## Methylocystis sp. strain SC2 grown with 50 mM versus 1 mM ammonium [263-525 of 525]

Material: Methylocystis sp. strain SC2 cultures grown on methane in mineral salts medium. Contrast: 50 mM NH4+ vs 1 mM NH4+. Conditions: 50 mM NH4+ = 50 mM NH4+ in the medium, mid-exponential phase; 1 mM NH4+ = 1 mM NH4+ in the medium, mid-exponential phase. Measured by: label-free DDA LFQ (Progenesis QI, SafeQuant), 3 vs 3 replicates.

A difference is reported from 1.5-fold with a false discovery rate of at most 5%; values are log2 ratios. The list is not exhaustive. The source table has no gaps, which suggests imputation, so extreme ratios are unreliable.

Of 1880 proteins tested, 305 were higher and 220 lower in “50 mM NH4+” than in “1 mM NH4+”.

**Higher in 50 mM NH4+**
symbol,protein id,name,log2 fold change,same direction in
BN69_0374,J7QPI2,YdjC family protein,+1.0,3/3
BN69_2564,J7QUY6,Uncharacterized protein,+1.0,3/3
SC2p1_00900,I4EAK0,"Heavy metal efflux pump, CzcA family",+1.0,3/3
BN69_2330,J7QHM6,Globin,+1.0,3/3
SC2p1_00080,I4EAB8,,+1.0,3/3
BN69_0013,J7Q3B1,Acetylornithine deacetylase,+1.0,3/3
BN69_2856,J7Q9W5,Uncharacterized protein,+1.0,3/3
BN69_2571,J7Q9K7,Extracellular solute-binding protein family 3,+1.0,3/3
BN69_0783,J7Q3S2,N-acetylmuramoyl-L-alanine amidase,+1.0,3/3
BN69_1212,J7QMZ8,Uncharacterized protein,+1.0,3/3
BN69_1383,J7Q451,TonB-dependent receptor,+1.0,3/3
BN69_0340,J7QEM9,"RNA 2',3'-cyclic phosphodiesterase",+1.0,3/3
BN69_3181,J7QA89,ABC transporter family protein,+1.0,3/3
kdpB,J7Q4U0,Potassium-transporting ATPase ATP-binding subunit,+1.0,3/3
coxN,J7Q9G2,Cytochrome c oxidase subunit 1,+1.0,3/3
BN69_0357,J7QL82,SH3 type 3 domain protein,+1.0,3/3
BN69_2580,J7QHY3,MxaD protein/polyketide cyclase/dehydrase,+1.0,3/3
BN69_1551,J7Q8H7,Uncharacterized protein,+1.0,3/3
BN69_2519,J7QUV2,Uncharacterized protein,+1.0,3/3
BN69_0170,J7QEB9,Peptidase S8 and S53 subtilisin kexin sedolisin,+1.0,3/3
BN69_0616,J7Q7F3,Hpt domain protein,+1.0,3/3
BN69_1340,J7QG76,TonB family protein,+1.0,3/3
BN69_2132,J7QQ34,Peptidase U6 penicillin-insensitive murein endopeptidase,+1.0,3/3
BN69_3343,J7Q5B1,Uncharacterized protein,+1.0,3/3
pckA,J7Q3X6,Phosphoenolpyruvate carboxykinase,+1.0,3/3
BN69_2944,J7QVW4,Uncharacterized protein,+1.0,3/3
BN69_3647,J7QTY0,Uncharacterized protein,+0.9,3/3
mobD,I4EAW1,"Mobilisation protein, MobD",+0.9,3/3
BN69_2444,J7QUQ2,"RND efflux system, outer membrane lipoprotein, NodT family",+0.9,3/3
BN69_3434,J7QWT3,Carbonic anhydrase,+0.9,3/3
BN69_3440,J7QJ90,Uncharacterized protein,+0.9,3/3
BN69_1397,J7QNC3,Arsenite-activated ATPase ArsA,+0.9,3/3
SC2p1_01080,I4EAL8,Oxidoreductase FAD/NAD(P)-binding domain protein,+0.9,3/3
BN69_3006,J7QA29,ChaC family protein,+0.9,3/3
BN69_2435,J7QHT1,Cytochrome c oxidase subunit II,+0.9,3/3
BN69_1341,J7Q890,"Putative SH3, pleckstrin-like and PDZ/DHR/GLGF domain-containing protein",+0.9,3/3
BN69_1211,J7Q843,Carbamoyltransferase,+0.9,3/3
BN69_0012,J7QKQ5,Uncharacterized protein,+0.9,3/3
BN69_2070,J7QHD1,Putative ErfK/YbiS/YcfS/YnhG family protein,+0.9,3/3
BN69_2573,J7Q4V7,Methanol dehydrogenase [cytochrome c] subunit 2,+0.9,3/3
BN69_2071,J7Q911,Putative methyltransferase,+0.9,3/3
BN69_3436,J7QAL2,Uncharacterized protein,+0.9,3/3
BN69_1446,J7Q8E2,CsbD family protein,+0.9,3/3
BN69_1098,J7Q3Z4,Methyltransferase type 11,+0.9,3/3
ybeY,J7QQV9,Endoribonuclease YbeY,+0.9,3/3
BN69_1946,J7Q8X3,ABC transporter related protein,+0.9,3/3
BN69_1945,J7QH72,Permease component of an ABC transporteur-like protein,+0.9,3/3
BN69_0140,J7QEA3,Metallo-beta-lactamase family protein,+0.9,3/3
BN69_3265,J7QIY5,Polyketide cyclase/dehydrase,+0.9,3/3
mxaF,J7QHX8,Methanol dehydrogenase MxaF,+0.9,3/3
BN69_0618,J7Q3N3,FAD-dependent pyridine nucleotide-disulfide oxidoreductase,+0.9,3/3
BN69_1944,J7QTI8,Uncharacterized protein,+0.9,3/3
BN69_2903,J7Q523,Phosphate acetyltransferase,+0.9,3/3
BN69_3120,J7QIQ8,Precorrin-8X methylmutase,+0.8,3/3
BN69_1339,J7QRY3,Biopolymer transport protein ExbD/TolR,+0.8,3/3
BN69_2891,J7Q9Y0,Phosphoribosyltransferase,+0.8,3/3
BN69_0149,J7QNX3,DEAD/DEAH box helicase domain protein,+0.8,3/3
BN69_0600,J7QF36,Uncharacterized protein,+0.8,3/3
SC2p2_00450,I4EB45,Uncharacterized protein,+0.8,3/3
BN69_1378,J7Q450,Phosphoserine transaminase,+0.8,3/3
alr,J7Q3U9,Alanine racemase,+0.8,3/3
lpxB,J7QA77,Lipid-A-disaccharide synthase,+0.8,3/3
BN69_1127,J7QMU3,Uncharacterized protein,+0.8,3/3
BN69_0962,J7QMI2,Putative lipase/esterase/thioesterase family lipase,+0.8,3/3
BN69_3111,J7QA65,Alpha/beta hydrolase fold protein,+0.8,3/3
BN69_3633,J7Q5H2,Uncharacterized protein,+0.8,3/3
BN69_1106,J7Q804,Signal transduction histidine kinase,+0.8,3/3
BN69_0151,J7Q6X6,Putative type II DNA modification enzyme,+0.8,3/3
BN69_1752,J7QP64,Uncharacterized protein,+0.8,3/3
BN69_0870,J7QFH2,Rhodanese domain protein,+0.8,3/3
BN69_2454,J7QUQ9,Putative polyketide cyclase/dehydrase,+0.8,3/3
BN69_2579,J7QUZ9,von Willebrand factor type A,+0.8,3/3
BN69_1919,J7QTG5,Carbamoyltransferase,+0.8,3/3
lpxD,J7Q571,UDP-3-O-acylglucosamine N-acyltransferase,+0.8,3/3
BN69_3395,J7QJ51,Uncharacterized protein,+0.8,3/3
BN69_1756,J7Q8Q2,Uncharacterized protein,+0.8,3/3
BN69_3243,J7Q591,Metallophosphoesterase,+0.8,3/3
BN69_3542,J7QTN9,Putative polyketide cyclase/dehydrase,+0.8,3/3
BN69_0007,J7QKQ1,Uncharacterized protein,+0.8,3/3
BN69_1038,J7Q3Y2,Carboxymethylenebutenolidase (Dienelactonehydrolase),+0.8,3/3
BN69_3536,J7QAP7,Uncharacterized protein,+0.8,3/3
BN69_2318,J7Q4Q6,Signal transduction histidine kinase,+0.8,3/3
BN69_3595,J7QJI1,Peptidylprolyl isomerase,+0.8,3/3
BN69_1034,J7QR83,Sun protein,+0.8,3/3
BN69_0173,J7Q3E3,Uncharacterized protein,+0.8,3/3
metK,J7QRP7,S-adenosylmethionine synthetase,+0.8,3/3
BN69_1700,J7QGS9,Molybdopterin binding domain containing protein,+0.8,3/3
BN69_3503,J7Q5E3,Polyphosphate kinase 2,+0.8,3/3
BN69_2111,J7Q924,Uncharacterized protein,+0.8,3/3
BN69_2823,J7Q507,4a-hydroxytetrahydrobiopterin dehydratase,+0.8,3/3
BN69_1898,J7Q4G5,Ferroxidase,+0.8,3/3
BN69_0745,J7QFA5,Uncharacterized protein,+0.8,3/3
BN69_0150,J7QEA8,Helicase domain-containing protein,+0.8,3/3
BN69_2949,J7QVW7,Uncharacterized protein,+0.7,3/3
virD4,I4EB38,"Type IV secretory pathway protein, VirD4",+0.7,3/3
BN69_3499,J7QWX5,Regulatory protein MarR,+0.7,3/3
BN69_2216,J7Q956,Uncharacterized protein,+0.7,3/3
BN69_1162,J7QMW5,Methyltransferase type 12,+0.7,3/3
BN69_2577,J7QR90,von Willebrand factor type A,+0.7,3/3
BN69_0177,J7QL02,Uncharacterized protein,+0.7,3/3
BN69_0695,J7QF77,Permease YjgP/YjgQ family protein,+0.7,3/3
folK,J7QIA0,Putative 2-amino-4-hydroxy-hydroxymethyldihydopteridine pyrophosphokinase,+0.7,3/3
BN69_2583,J7Q4V9,Integral membrane sensor signal transduction histidine kinase,+0.7,3/3
gpsA,J7QEK6,Glycerol-3-phosphate dehydrogenase,+0.7,3/3
BN69_2930,J7QIG0,Uncharacterized protein,+0.7,3/3
BN69_0123,J7Q3D3,Tetratricopeptide repeat domain protein,+0.7,3/3
BN69_2040,J7QHB7,Glycine dehydrogenase (aminomethyl-transferring),+0.7,3/3
BN69_3529,J7QWZ3,Metallophosphoesterase,+0.7,3/3
BN69_2762,J7QRP4,Uncharacterized protein,+0.7,3/3
BN69_1543,J7Q483,Putative lipoprotein,+0.7,3/3
BN69_0424,J7QPQ2,Sensors of blue-light using FAD superfamily,+0.7,3/3
BN69_2978,J7Q538,Histone deacetylase superfamily,+0.7,3/3
fbaB,I4EAM4,"Fructose-bisphosphate aldolase, class I",+0.7,3/3
BN69_0210,J7QEE1,Heat shock protein DnaJ domain protein,+0.7,3/3
BN69_2009,J7QTP6,Uncharacterized protein,+0.7,3/3
BN69_0305,J7QEL0,Beta-lactamase,+0.7,3/3
BN69_3118,J7Q566,Precorrin-3B C17-methyltransferase,+0.7,3/3
avhB9,I4EB41,"Type IV secretory pathway protein, AvhB9",+0.7,3/3
BN69_0535,J7QF05,Phosphate-selective porin O and P,+0.7,3/3
BN69_2396,J7Q9E0,Uncharacterized protein,+0.7,3/3
BN69_2037,J7QPV5,Aminomethyltransferase,+0.7,3/3
BN69_0386,J7Q761,"RNA methyltransferase, TrmH family, group 3",+0.7,3/3
BN69_2578,J7Q4V8,Uncharacterized protein,+0.7,3/3
BN69_2389,J7QUJ8,Methyltransferase FkbM family,+0.7,3/3
avhB7,I4EB43,"Type IV secretory pathway protein, AvhB7",+0.7,3/3
BN69_2058,J7Q4J7,Uncharacterized protein,+0.7,3/3
kdpC,J7QR19,Potassium-transporting ATPase KdpC subunit,+0.7,3/3
BN69_2154,J7QU15,HemY domain protein,+0.7,3/3
SC2p2_01170,I4EBB7,"RNA polymerase, sigma-24 subunit, ECF subfamily",+0.7,3/3
BN69_3537,J7QTN6,Copper resistance protein CopC,+0.7,3/3
BN69_0295,J7QEK3,Tetratricopeptide TPR_1 repeat-containing protein,+0.7,3/3
BN69_1757,J7QP68,MotA/TolQ/ExbB proton channel,+0.7,3/3
BN69_2296,J7Q992,LemA family protein,+0.7,3/3
BN69_1021,J7Q7X4,Uncharacterized protein,+0.7,3/3
BN69_1577,J7QNQ9,Aldehyde dehydrogenase,+0.7,3/3
BN69_1571,J7Q8I4,Uncharacterized protein,+0.7,3/3
pqqE,J7QTJ2,Coenzyme PQQ synthesis protein E,+0.7,3/3
BN69_3467,J7QTH5,Amidase,+0.7,3/3
glgX,J7Q8X9,4-alpha-glucanotransferase,+0.7,3/3
BN69_1576,J7Q8I6,Non-canonical purine NTP pyrophosphatase,+0.7,3/3
coaA,J7QQN4,Pantothenate kinase,+0.7,3/3
BN69_0805,J7QFD7,"Monooxygenase, FAD-binding",+0.7,3/3
BN69_2860,J7QIB2,Tryptophanase,+0.7,3/3
BN69_3654,J7QX78,Uncharacterized protein,+0.6,3/3
BN69_1043,J7Q3Y3,ThiJ/PfpI domain protein,+0.6,3/3
BN69_0365,J7QEP1,Cysteine synthase A,+0.6,3/3
SC2p1_00740,I4EAI4,Biopolymer transport protein ExbD/TolR,+0.6,3/3
BN69_2153,J7Q4L6,Uncharacterized protein,+0.6,3/3
BN69_0284,J7QP98,Thioredoxin domain-containing protein,+0.6,3/3
BN69_2377,J7QQR8,Uncharacterized protein,+0.6,3/3
BN69_0581,J7Q7E1,Bifunctional protein PutA,+0.6,3/3
BN69_0953,J7Q3W5,O-methyltransferase family 3,+0.6,3/3
BN69_0425,J7QEV2,Uncharacterized protein,+0.6,3/3
BN69_2392,J7QQT3,Uncharacterized protein,+0.6,3/3
BN69_2576,J7Q9K9,"MxaA protein, putative",+0.6,3/3
BN69_3596,J7QAR8,Peptidyl-prolyl cis-trans isomerase cyclophilin type,+0.6,3/3
BN69_1291,J7Q873,"Two component transcriptional regulator, winged helix family",+0.6,3/3
BN69_1430,J7QGE2,Glycosyl transferase family 28,+0.6,3/3
BN69_1338,J7Q442,MotA/TolQ/ExbB proton channel,+0.6,3/3
BN69_0408,J7Q3J0,Peptidase M48 Ste24p,+0.6,3/3
BN69_3501,J7QAN5,Anthranilate synthase component I,+0.6,3/3
BN69_0271,J7Q715,DNA polymerase III subunit delta,+0.6,3/3
BN69_1249,J7QRQ5,Uncharacterized protein,+0.6,3/3
BN69_1377,J7QNA9,Uncharacterized protein,+0.6,3/3
moaC,J7QWX1,Cyclic pyranopterin monophosphate synthase accessory protein,+0.6,3/3
BN69_1544,J7QSJ1,Tetratricopeptide repeat (TPR)-containing protein,+0.6,3/3
BN69_0998,J7Q3X4,"Pyruvate dehydrogenase (Acetyl-transferring) E1 component, alpha subunit",+0.6,3/3
BN69_2514,J7QUU7,Uncharacterized protein,+0.6,3/3
BN69_1243,J7Q423,Uncharacterized protein,+0.6,3/3
BN69_1453,J7Q465,"Transcriptional regulator, LysR family",+0.6,3/3
BN69_0002,J7QKP7,Putrescine-binding periplasmic protein,+0.6,3/3
BN69_2495,J7QHV2,Uncharacterized protein,+0.6,3/3
BN69_2549,J7QUX3,Uncharacterized protein,+0.6,3/3
BN69_3075,J7QIN5,ABC transporter related protein,+0.6,3/3

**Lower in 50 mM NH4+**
gene name,accession,protein name,log2 fold change,same direction in
BN69_0634,J7QQ61,Glutamate/cysteine ligase,-0.8,3/3
ispZ,J7QVG2,Probable intracellular septation protein A,-0.8,3/3
BN69_1893,J7Q4G3,Endoribonuclease L-PSP,-0.7,3/3
BN69_2311,J7Q9A0,Uncharacterized protein,-0.7,3/3
lysA,J7QQJ7,Diaminopimelate decarboxylase,-0.7,3/3
BN69_0916,J7Q7T6,5'-Nucleotidase domain-containing protein,-0.7,3/3
argS,J7Q3C0,Arginine--tRNA ligase,-0.7,3/3
ribH,J7QPT3,"6,7-dimethyl-8-ribityllumazine synthase",-0.7,3/3
BN69_0556,J7Q7D2,Phosphatidylethanolamine N-methyltransferase,-0.7,3/3
BN69_1101,J7Q802,Conserved hypothetical proein,-0.7,3/3
BN69_1251,J7Q858,"Signal peptide peptidase SppA, 36K type",-0.7,3/3
BN69_3377,J7QT89,ABC transporter related protein,-0.7,3/3
BN69_1044,J7QR92,Dihydroneopterin aldolase,-0.7,3/3
BN69_3400,J7QJ54,Methyltransferase type 11,-0.7,3/3
BN69_1723,J7Q4B9,Pseudouridine synthase,-0.7,3/3
BN69_2932,J7QS73,Cation diffusion facilitator family transporter,-0.7,3/3
BN69_2059,J7QTU0,Uncharacterized protein,-0.7,3/3
BN69_0622,J7QLQ9,Adenine specific DNA methyltransferase,-0.7,3/3
BN69_2997,J7QSC1,Polyprenyl synthetase,-0.7,3/3
BN69_1934,J7QTH8,Uncharacterized protein,-0.7,3/3
BN69_3638,J7Q5H4,Cold-shock DNA-binding domain protein,-0.7,3/3
BN69_0306,J7Q725,Uroporphyrin-III C-methyltransferase,-0.7,3/3
ispG,J7QQF9,4-hydroxy-3-methylbut-2-en-1-yl diphosphate synthase (flavodoxin),-0.7,3/3
rplV,J7QRS4,50S ribosomal protein L22,-0.7,3/3
BN69_1047,J7QMP0,Dihydropteroate synthase DHPS,-0.7,3/3
BN69_3138,J7Q570,Isoprenyl transferase,-0.7,3/3
BN69_0016,J7Q6T0,TonB-dependent receptor,-0.7,3/3
BN69_1380,J7QG99,ErfK/YbiS/YcfS/YnhG family protein,-0.7,3/3
BN69_1782,J7QP92,Magnesium transporter MgtE,-0.7,3/3
BN69_0552,J7QLL5,AMP-dependent synthetase and ligase,-0.7,3/3
BN69_2433,J7Q4S9,Extracellular solute-binding protein family 5,-0.7,3/3
BN69_1141,J7Q817,"Para-aminobenzoate synthase, subunit I",-0.7,3/3
def,J7QQI6,Peptide deformylase,-0.7,3/3
glnE,J7QVV0,Glutamate-ammonia-ligase adenylyltransferase,-0.7,3/3
nuoH,J7Q4C3,NADH-quinone oxidoreductase subunit H,-0.7,3/3
rimP,J7QHV5,Ribosome maturation factor RimP,-0.7,3/3
hemF,J7QNS2,Oxygen-dependent coproporphyrinogen-III oxidase,-0.7,3/3
BN69_2526,J7Q9J2,Transcriptional modulator of MazF,-0.7,3/3
BN69_2160,J7QHH3,"DNA polymerase III, epsilon subunit",-0.7,3/3
BN69_1163,J7Q407,ABC transporter related protein,-0.7,3/3
BN69_2129,J7QTZ8,Uncharacterized protein,-0.7,3/3
fumC,J7QU51,Fumarate hydratase class II,-0.7,3/3
BN69_2966,J7QA16,Uncharacterized protein,-0.7,3/3
rpmB,J7Q3Y5,50S ribosomal protein L28,-0.7,3/3
prmA,J7Q4B7,Ribosomal protein L11 methyltransferase,-0.7,3/3
BN69_3170,J7QIT4,Aldehyde oxidase and xanthine dehydrogenase molybdopterin binding,-0.7,3/3
BN69_1958,J7Q4H7,Acylglycerophosphoethanolamine acyltransferase,-0.7,3/3
BN69_0071,J7Q6U9,Peptidase M23B,-0.6,3/3
rnr,J7QA82,Ribonuclease R,-0.6,3/3
BN69_0360,J7QEN9,Uncharacterized protein,-0.6,3/3
BN69_0021,J7Q6T1,2'-deoxycytidine 5'-triphosphate deaminase,-0.6,3/3
BN69_1959,J7QTK1,Transcriptional regulator protein TetR,-0.6,3/3
pdxJ,J7Q3Y8,Pyridoxine 5'-phosphate synthase,-0.6,3/3
BN69_0338,J7Q3H6,Phospholipid/glycerol acyltransferase,-0.6,3/3
argG,J7QJ46,Argininosuccinate synthase,-0.6,3/3
proB,J7QLE5,Glutamate 5-kinase,-0.6,3/3
BN69_2918,J7Q526,Signal transduction histidine kinase,-0.6,3/3
BN69_0447,J7QLF7,Tetratricopeptide TPR_2,-0.6,3/3
tgt,J7QJI5,Queuine tRNA-ribosyltransferase,-0.6,3/3
BN69_0736,J7Q7K9,Nitrite and sulphite reductase 4Fe-4S region,-0.6,3/3
BN69_2315,J7QHM0,Glyoxylate reductase,-0.6,3/3
BN69_1046,J7Q7Y2,Flavoprotein,-0.6,3/3
BN69_0960,J7QFM4,Poly-beta-hydroxybutyrate polymerase domain protein,-0.6,3/3
ilvD,J7QL61,Dihydroxy-acid dehydratase,-0.6,3/3
BN69_2258,J7Q4P3,"6-carboxy-5,6,7,8-tetrahydropterin synthase",-0.6,3/3
BN69_3103,J7Q563,Protease Do,-0.6,3/3
rpmG,J7Q574,50S ribosomal protein L33,-0.6,3/3
dapD,J7Q9U4,"2,3,4,5-tetrahydropyridine-2,6-dicarboxylate N-succinyltransferase",-0.6,3/3
BN69_1777,J7QP87,Uncharacterized protein,-0.6,3/3
BN69_1957,J7QPP8,Homospermidine synthase,-0.6,3/3
BN69_0293,J7Q3G7,DoxX family protein,-0.6,3/3
BN69_0477,J7QLH3,Putative intradiol ring-cleavage dioxygenase,-0.6,3/3
BN69_1060,J7QFR9,Glycosyl transferase group 1,-0.6,3/3
BN69_0872,J7QMB5,Tol-pal system-associated acyl-CoA thioesterase,-0.6,3/3
recA,J7Q3W2,Protein RecA,-0.6,3/3
traR,I4EB51,"Transcriptional regulator, LuxR family",-0.6,3/3
BN69_1107,J7QMT0,Phasin,-0.6,3/3
BN69_0446,J7Q792,Uncharacterized protein,-0.6,3/3
BN69_3592,J7QTT3,Glutathione S-transferase domain,-0.6,3/3
ppk,J7QT24,Polyphosphate kinase,-0.6,3/3
BN69_0650,J7QF59,Sulfurtransferase,-0.6,3/3
rplR,J7Q427,50S ribosomal protein L18,-0.6,3/3
purD,J7QWM9,Phosphoribosylamine--glycine ligase,-0.6,3/3
BN69_2849,J7QVN0,"RND efflux system, outer membrane lipoprotein, NodT family",-0.6,3/3
dnaJ,J7Q8M6,Chaperone protein DnaJ,-0.6,3/3
BN69_0819,J7QQN1,Uncharacterized protein,-0.6,3/3
rpmA,J7Q3W4,50S ribosomal protein L27,-0.6,3/3
BN69_0829,J7QQN9,Uncharacterized protein,-0.6,3/3
rpsN,J7Q864,30S ribosomal protein S14,-0.6,3/3